Title: VIT_06s0004g00240, RuBisCO large subunit-binding protein subunit beta, chloroplastic in Vitis vinifera

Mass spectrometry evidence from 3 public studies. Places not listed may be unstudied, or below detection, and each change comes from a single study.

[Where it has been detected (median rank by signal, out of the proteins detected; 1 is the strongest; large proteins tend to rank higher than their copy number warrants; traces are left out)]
leaf	rank 20 of 2900 (1 study)
leaf (Vitis vinifera with Grapevine red blotch virus)	rank 21 of 3000 (1 study)
young leaf (Vitis vinifera with Grapevine red blotch virus)	rank 42 of 2400 (1 study)
young leaf	rank 44 of 2400 (1 study)
leaf petiole (Vitis vinifera with Grapevine red blotch virus)	rank 120 of 4000 (1 study)
berry mesocarp	rank 73 of 1400 (1 study)
leaf petiole	rank 160 of 3900 (1 study)
berry skin (Vitis vinifera with Vitis berlandieri with Vitis riparia)	rank 360 of 1000 (1 study)
berry skin	rank 440 of 1000 (1 study)
berry skin (Vitis vinifera with Vitis labrusca)	rank 540 of 820 (1 study)

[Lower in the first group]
berry mesocarp of Niagara Rosada grapevine | veraison vs pre-veraison | 6.9× (n=3)
berry mesocarp of Niagara Rosada grapevine | post-veraison vs pre-veraison | 13× (n=3)
berry mesocarp of Niagara Rosada grapevine | post-veraison vs veraison | 1.7× (n=3)